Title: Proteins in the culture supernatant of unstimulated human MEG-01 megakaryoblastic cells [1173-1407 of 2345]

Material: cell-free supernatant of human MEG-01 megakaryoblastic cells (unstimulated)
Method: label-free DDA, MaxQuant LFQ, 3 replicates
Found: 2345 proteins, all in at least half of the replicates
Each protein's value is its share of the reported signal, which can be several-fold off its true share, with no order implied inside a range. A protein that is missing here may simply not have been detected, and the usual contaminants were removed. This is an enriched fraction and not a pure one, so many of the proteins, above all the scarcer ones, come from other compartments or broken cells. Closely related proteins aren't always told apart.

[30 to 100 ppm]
gene_name	accession	name
ABRACL	Q9P1F3	Costars family protein ABRACL
ADD1	P35611	Alpha-adducin
ADISSP	Q9GZN8	Adipose-secreted signaling protein
AGO2	Q9UKV8	Protein argonaute-2
AIMP2	Q13155	Aminoacyl tRNA synthase complex-interacting multifunctional protein 2
ANKHD1	Q8IWZ3	Ankyrin repeat and KH domain-containing protein 1
ANPEP	P15144	Aminopeptidase N
AP1B1	Q10567	AP-1 complex subunit beta-1
AP1G1	O43747	AP-1 complex subunit gamma-1
ARF4	P18085	ADP-ribosylation factor 4
ARHGEF1	Q92888	Rho guanine nucleotide exchange factor 1
ARPC1B	O15143	Actin-related protein 2/3 complex subunit 1B
ARPC5L	Q9BPX5	Actin-related protein 2/3 complex subunit 5-like protein
ASAH1	Q13510	Acid ceramidase
ASH2L	Q9UBL3	Set1/Ash2 histone methyltransferase complex subunit ASH2
ATOX1	O00244	Copper transport protein ATOX1
ATP6V1E1	P11019	V-type proton ATPase subunit E 1
BAX	Q07812	Apoptosis regulator BAX
BCAP31	P51572	B-cell receptor-associated protein 31
BCAS2	O75934	Pre-mRNA-splicing factor SPF27
BCAT1	P54687	Branched-chain-amino-acid aminotransferase, cytosolic
BID	P55957	BH3-interacting domain death agonist
BUD31	P41223	Protein BUD31 homolog
CAST	P20810	Calpastatin
CBFB	Q13951	Core-binding factor subunit beta
CBX1	P83916	Chromobox protein homolog 1
CD53	P19397	Leukocyte surface antigen CD53
CD82	P27701	CD82 antigen
CD99	P14209	CD99 antigen
CDK1	P06493	Cyclin-dependent kinase 1
CHMP1B	Q7LBR1	Charged multivesicular body protein 1b
CIRBP	Q14011	Cold-inducible RNA-binding protein
CNTN1	Q28106	Contactin-1
COCH	O43405	Cochlin
COL5A1	P20908	Collagen alpha-1(V) chain
COPE	O14579	Coatomer subunit epsilon
COPS2	P61201	COP9 signalosome complex subunit 2
COPS3	Q9UNS2	COP9 signalosome complex subunit 3
COPS6	Q7L5N1	COP9 signalosome complex subunit 6
CPNE1	Q99829	Copine-1
CPNE3	O75131	Copine-3
CPSF1	Q10570	Cleavage and polyadenylation specificity factor subunit 1
CRKL	P46109	Crk-like protein
CSTF3	Q12996	Cleavage stimulation factor subunit 3
CTBP2	P56545	C-terminal-binding protein 2
CTDP1	Q9Y5B0	RNA polymerase II subunit A C-terminal domain phosphatase
CTSC	P53634	Dipeptidyl peptidase 1
DDI2	Q5TDH0	Protein DDI1 homolog 2
DHX16	O60231	Pre-mRNA-splicing factor ATP-dependent RNA helicase DHX16
DHX36	Q9H2U1	ATP-dependent DNA/RNA helicase DHX36
DIS3	Q9Y2L1	Exosome complex exonuclease RRP44
DMTN	Q08495	Dematin
DNAJA1	P31689	DnaJ homolog subfamily A member 1
DPYSL2	Q16555	Dihydropyrimidinase-related protein 2
DTYMK	P23919	Thymidylate kinase
DYNC1I2	Q13409	Cytoplasmic dynein 1 intermediate chain 2
EDC4	Q6P2E9	Enhancer of mRNA-decapping protein 4
EIF2B2	P49770	Translation initiation factor eIF2B subunit beta
EIF4EBP1	Q13541	Eukaryotic translation initiation factor 4E-binding protein 1
EML4	Q9HC35	Echinoderm microtubule-associated protein-like 4
ERP44	Q9BS26	Endoplasmic reticulum resident protein 44
FLII	Q13045	Protein flightless-1 homolog
FLOT2	Q14254	Flotillin-2
FMOD	P13605	Fibromodulin
FNTA	P49354	Protein farnesyltransferase/geranylgeranyltransferase type-1 subunit alpha
FTH1	P02794	Ferritin heavy chain
FTL	P02792	Ferritin light chain
GATAD2A	Q86YP4	Transcriptional repressor p66-alpha
GATD3	P0DPI2	Glutamine amidotransferase-like class 1 domain-containing protein 3, mitochondrial
GCLM	P48507	Glutamate--cysteine ligase regulatory subunit
GNL1	P36915	Guanine nucleotide-binding protein-like 1
GORASP2	Q9H8Y8	Golgi reassembly-stacking protein 2
GRPEL1	Q9HAV7	GrpE protein homolog 1, mitochondrial
GYG1	P46976	Glycogenin-1
H1-0	P07305	Histone H1.0
HADH	Q16836	Hydroxyacyl-coenzyme A dehydrogenase, mitochondrial
HADHA	P40939	Trifunctional enzyme subunit alpha, mitochondrial
HADHB	P55084	Trifunctional enzyme subunit beta, mitochondrial
HEXB	P07686	Beta-hexosaminidase subunit beta
HGH1	Q9BTY7	Protein HGH1 homolog
HSD17B10	Q99714	3-hydroxyacyl-CoA dehydrogenase type-2
HSPA14	Q0VDF9	Heat shock 70 kDa protein 14
HYPK	Q9NX55	Huntingtin-interacting protein K
IDE	P14735	Insulin-degrading enzyme
IDI1	Q13907	Isopentenyl-diphosphate Delta-isomerase 1
IGFBP5	P24593	Insulin-like growth factor-binding protein 5
IMPDH1	P20839	Inosine-5'-monophosphate dehydrogenase 1
IRF2BP2	Q7Z5L9	Interferon regulatory factor 2-binding protein 2
ITGB1	P05556	Integrin beta-1
JPT2	Q9H910	Jupiter microtubule associated homolog 2
KLC1	Q07866	Kinesin light chain 1
LANCL1	O43813	Glutathione S-transferase LANCL1
LBR	Q14739	Delta(14)-sterol reductase LBR
LGALS3BP	Q08380	Galectin-3-binding protein
LIMS1	P48059	LIM and senescent cell antigen-like-containing domain protein 1
LRRC40	Q9H9A6	Leucine-rich repeat-containing protein 40
LSM12	Q3MHD2	Protein LSM12
LSM2	Q9Y333	U6 snRNA-associated Sm-like protein LSm2
LZIC	Q8WZA0	Protein LZIC
M6PR	P20645	Cation-dependent mannose-6-phosphate receptor
MAP4K4	O95819	Mitogen-activated protein kinase kinase kinase kinase 4
MAPRE2	Q3SZP2	Microtubule-associated protein RP/EB family member 2
MBNL1/MBNL2	Q9NR56	Muscleblind-like protein 1
MCMBP	Q9BTE3	Mini-chromosome maintenance complex-binding protein
ME2	P23368	NAD-dependent malic enzyme, mitochondrial
MOB1A/MOB1B	Q9H8S9	MOB kinase activator 1A
MPP1	Q00013	55 kDa erythrocyte membrane protein
MPST	P25325	3-mercaptopyruvate sulfurtransferase
MRE11	P49959	Double-strand break repair protein MRE11
MRI1	Q9BV20	Methylthioribose-1-phosphate isomerase
MYCBP	Q2TBP7	c-Myc-binding protein
MYG1	Q9HB07	MYG1 exonuclease
NEDD8	P61282	Ubiquitin-like protein NEDD8
NLN	Q9BYT8	Neurolysin, mitochondrial
NPM3	O75607	Nucleoplasmin-3
NUCKS1	Q9H1E3	Nuclear ubiquitous casein and cyclin-dependent kinase substrate 1
NUDCD2	Q8WVJ2	NudC domain-containing protein 2
NUP214	P35658	Nuclear pore complex protein Nup214
OGFR	Q9NZT2	Opioid growth factor receptor
OSGEP	Q9NPF4	tRNA N6-adenosine threonylcarbamoyltransferase
PAAF1	Q9BRP4	Proteasomal ATPase-associated factor 1
PAFAH1B2P68402	P68401	Platelet-activating factor acetylhydrolase IB subunit alpha2
PAIP1	Q9H074	Polyadenylate-binding protein-interacting protein 1
PDHA1	P08559	Pyruvate dehydrogenase E1 component subunit alpha, somatic form, mitochondrial
PDLIM1	O00151	PDZ and LIM domain protein 1
PES1	O00541	Pescadillo homolog
PHB1	P35232	Prohibitin 1
PHB2	Q99623	Prohibitin-2
PHF6	Q8IWS0	PHD finger protein 6
PITPNA	Q00169	Phosphatidylinositol transfer protein alpha isoform
PLRG1	O43660	Pleiotropic regulator 1
PLS3	P13797	Plastin-3
PNN	Q9H307	Pinin
POLR1C	O15160	DNA-directed RNA polymerases I and III subunit RPAC1
POLR2A	P24928	DNA-directed RNA polymerase II subunit RPB1
POLR2B	P30876	DNA-directed RNA polymerase II subunit RPB2
POLR2C	P19387	DNA-directed RNA polymerase II subunit RPB3
PPIE	Q9UNP9	Peptidyl-prolyl cis-trans isomerase E
PPM1A	P35813	Protein phosphatase 1A
PPP1CB	P62140	Serine/threonine-protein phosphatase PP1-beta catalytic subunit
PPP1R7	Q15435	Protein phosphatase 1 regulatory subunit 7
PRKAR2A	P13861	cAMP-dependent protein kinase type II-alpha regulatory subunit
PRPF4	O43172	U4/U6 small nuclear ribonucleoprotein Prp4
PRPF40A	O75400	Pre-mRNA-processing factor 40 homolog A
PRPF6	O94906	Pre-mRNA-processing factor 6
PSMB8	P28062	Proteasome subunit beta type-8
PSMD10	O75832	26S proteasome non-ATPase regulatory subunit 10
PSMG1	O95456	Proteasome assembly chaperone 1
PTPRC	P08575	Receptor-type tyrosine-protein phosphatase C
PUS7	Q96PZ0	Pseudouridylate synthase 7 homolog
PWP1	Q13610	Periodic tryptophan protein 1 homolog
QDPR	P09417	Dihydropteridine reductase
RAB10	P61026	Ras-related protein Rab-10
RAB14	P61106	Ras-related protein Rab-14
RAC2	Q9TU25	Ras-related C3 botulinum toxin substrate 2
RAD50	Q92878	DNA repair protein RAD50
RAE1	P78406	mRNA export factor RAE1
RBM3	P98179	RNA-binding protein 3
RBM39	Q14498	RNA-binding protein 39
RBM4/RBM4B	Q9BWF3	RNA-binding protein 4
RCN3	Q2KJ39	Reticulocalbin-3
RDX	P35241	Radixin
RECQL	P46063	ATP-dependent DNA helicase Q1
RHOG	P84095	Rho-related GTP-binding protein RhoG
ROCK2	O75116	Rho-associated protein kinase 2
RPA3	P35244	Replication protein A 14 kDa subunit
RPL36	Q9Y3U8	Large ribosomal subunit protein eL36
RPS6KA3	P51812	Ribosomal protein S6 kinase alpha-3
RRP9	O43818	U3 small nucleolar RNA-interacting protein 2
RUFY1	Q96T51	RUN and FYVE domain-containing protein 1
SBDS	Q9Y3A5	Ribosome maturation protein SBDS
SCP2	P22307	Sterol carrier protein 2
SDF4	Q9BRK5	45 kDa calcium-binding protein
SDHA	P31040	Succinate dehydrogenase [ubiquinone] flavoprotein subunit, mitochondrial
SEC13	P55735	Protein SEC13 homolog
SEPHS1	P49903	Selenide, water dikinase 1
SEPTIN6	Q14141	Septin-6
SEPTIN8	Q92599	Septin-8
SERPINB9	P50453	Serpin B9
SF3B4	Q15427	Splicing factor 3B subunit 4
SF3B5	Q9BWJ5	Splicing factor 3B subunit 5
SGTA	O43765	Small glutamine-rich tetratricopeptide repeat-containing protein alpha
SH3GLB1	Q9Y371	Endophilin-B1
SMC4	Q9NTJ3	Structural maintenance of chromosomes protein 4
SNAP23	O00161	Synaptosomal-associated protein 23
SNX9	Q9Y5X1	Sorting nexin-9
SPAG9	O60271	C-Jun-amino-terminal kinase-interacting protein 4
SRPK1	Q96SB4	SRSF protein kinase 1
SRSF11	Q05519	Serine/arginine-rich splicing factor 11
SRSF5	Q13243	Serine/arginine-rich splicing factor 5
SSBP1	Q04837	Single-stranded DNA-binding protein, mitochondrial
STOM	P27105	Stomatin
STUB1	Q9UNE7	E3 ubiquitin-protein ligase CHIP
SULT1A4/SULT1A3	P0DMN0	Sulfotransferase 1A4
SYMPK	Q92797	Symplekin
TARDBP	Q13148	TAR DNA-binding protein 43
TFG	Q92734	Protein TFG
TIMM13	Q9Y5L4	Mitochondrial import inner membrane translocase subunit Tim13
TIPRL	O75663	TIP41-like protein
TNPO2	O14787	Transportin-2
TRAPPC3	O43617	Trafficking protein particle complex subunit 3
TRIP10	Q15642	Cdc42-interacting protein 4
TRIR	Q9BQ61	Telomerase RNA component interacting RNase
TUBA4A	P81948	Tubulin alpha-4A chain
TUBB2A	Q13885	Tubulin beta-2A chain
TXLNA	P40222	Alpha-taxilin
TYMS	P04818	Thymidylate synthase
UBAC1	Q9BSL1	Ubiquitin-associated domain-containing protein 1
UBASH3B	Q8TF42	Ubiquitin-associated and SH3 domain-containing protein B
UBE2D3/UBE2D2	P61077	Ubiquitin-conjugating enzyme E2 D3
UBE2L6	O14933	Ubiquitin/ISG15-conjugating enzyme E2 L6
UBE2O	Q9C0C9	(E3-independent) E2 ubiquitin-conjugating enzyme
UBE2S	Q16763	Ubiquitin-conjugating enzyme E2 S
UBE2V2	Q3SZ43	Ubiquitin-conjugating enzyme E2 variant 2
UBE3A	Q05086	Ubiquitin-protein ligase E3A
UBLCP1	Q8WVY7	Ubiquitin-like domain-containing CTD phosphatase 1
UBQLN4	Q9NRR5	Ubiquilin-4
UCHL3	P15374	Ubiquitin carboxyl-terminal hydrolase isozyme L3
UCHL5	Q9Y5K5	Ubiquitin carboxyl-terminal hydrolase isozyme L5
UFC1	Q5E953	Ubiquitin-fold modifier-conjugating enzyme 1
UFL1	O94874	E3 UFM1-protein ligase 1
UGGT1	Q9NYU2	UDP-glucose:glycoprotein glucosyltransferase 1
USP11	P51784	Ubiquitin carboxyl-terminal hydrolase 11
USP39	Q53GS9	Ubiquitin carboxyl-terminal hydrolase 39
USP9X	Q93008	Ubiquitin carboxyl-terminal hydrolase 9X
VDAC1	P21796	Non-selective voltage-gated ion channel VDAC1
VPS26A	O75436	Vacuolar protein sorting-associated protein 26A
VPS29	Q3T0M0	Vacuolar protein sorting-associated protein 29
VPS4B	O75351	Vacuolar protein sorting-associated protein 4B
VRK1	Q99986	Serine/threonine-protein kinase VRK1
WBP11	Q9Y2W2	WW domain-binding protein 11
YKT6	O15498	Synaptobrevin homolog YKT6
YRDC	Q86U90	Threonylcarbamoyl-AMP synthase
YY1/YY2	P25490	Transcriptional repressor protein YY1
ZFR	Q96KR1	Zinc finger RNA-binding protein